Cold shock protein CspA (cspA) in Staphylococcus aureus

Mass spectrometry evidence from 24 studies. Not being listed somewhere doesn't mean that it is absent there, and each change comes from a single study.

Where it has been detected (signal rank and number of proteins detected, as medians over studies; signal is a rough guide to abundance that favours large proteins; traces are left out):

cultured cells; rank 190 of 1300 (22 studies, middle half 93 to 330)

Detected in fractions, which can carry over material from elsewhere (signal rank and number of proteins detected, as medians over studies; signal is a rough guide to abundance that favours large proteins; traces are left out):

cultured cells, cell surface; rank 100 of 660 (2 studies, 98 to 110)
cultured cells, culture medium; rank 130 of 800 (3 studies, 71 to 220)

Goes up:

stationary phase vs exponential phase [Staphylococcus aureus NCTC8325 cultures in Mueller-Hinton broth]: 2.2× (n=4)
growth in milk vs growth on bovine serum [Staphylococcus aureus JE2 (MRSA) cultures grown on agar]: 4× (n=5)
TiO2 nanotube surface vs plain 3D-printed titanium surface [Staphylococcus aureus NCTC 8325 bacteria adhered to 3D-printed Ti-6Al-4V ELI surfaces for 8 h]: 1.6× (n=3)

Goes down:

xdrA mutant vs wild type, mid-exponential phase (5 h) [secreted proteins (TCA-precipitated culture supernatant) of Staphylococcus aureus USA300 LAC grown in TSB for 5 h]: 2.7× (n=3)
A549 cell infection environment vs TSB medium [ciprofloxacin-sensitive Staphylococcus aureus (strain NCTC 8325 background)]: 2.2× (n=3)
6 h vs 3 h of growth [secreted proteins from Staphylococcus aureus USA300 LAC cultures grown in TSB]: 3.1× (n=4)
16 h vs 3 h of growth [secreted proteins from Staphylococcus aureus USA300 LAC cultures grown in TSB]: 5.7× (n=4)
cefazolin (16 µg/mL) vs untreated [Staphylococcus aureus USA300 JE2 cultures in BHI broth]: 2.6× (n=3)
growth on bovine serum vs growth on BHI [Staphylococcus aureus JE2 (MRSA) cultures grown on agar]: 12× (n=5)
growth in milk vs growth on BHI [Staphylococcus aureus JE2 (MRSA) cultures grown on agar]: 3.2× (n=5)